WD repeat-containing protein 61 (Wdr61), Cricetulus griseus

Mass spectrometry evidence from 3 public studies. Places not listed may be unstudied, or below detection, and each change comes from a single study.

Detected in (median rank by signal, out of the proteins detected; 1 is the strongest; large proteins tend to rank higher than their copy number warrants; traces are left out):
  CHO-K1 cells	no. 600 of 2700 (2 studies, 410 to 780)
  CHO-K1GS cells	no. 1100 of 4700 (1 study)
  CHO cells	no. 600 of 1100 (1 study)

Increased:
  concentrated feed (hyperosmolality) vs control medium addition, day 8 — CHO DP-12 cells in fed-batch suspension culture, day 8 — 2-fold (n=4)

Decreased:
  stationary phase (168 h) vs exponential growth phase (96 h) — non-antibody-producing CHO-K1GS cells grown in shake-flask culture — 1.5-fold (n=4)